**Metalloproteinase inhibitor 3 (TIMP3) in Gallus gallus**

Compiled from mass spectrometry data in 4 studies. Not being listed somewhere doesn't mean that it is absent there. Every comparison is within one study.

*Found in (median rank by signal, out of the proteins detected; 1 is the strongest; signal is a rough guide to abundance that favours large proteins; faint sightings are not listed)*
- egg vitelline membrane [rank 22 of 120 (1 study)]
- egg tooth [rank 670 of 1400 (1 study)]

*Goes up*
- day 15 vs day 1 of chondrogenic culture, in chondrogenic micromass cultures from chicken embryonic limb bud chondroprogenitor cells: quantified only in Day 15 (n=3)
- day 6 vs day 1 of chondrogenic culture, in chondrogenic micromass cultures from chicken embryonic limb bud chondroprogenitor cells: quantified only in Day 6 (n=3)

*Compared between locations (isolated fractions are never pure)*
- egg tooth vs upper beak epithelium, in Gallus gallus: quantified only in Egg tooth (n=3)
- migrasomes (collagen) vs cell body, in Gallus gallus embryo cells: 1.4-fold higher (n=3)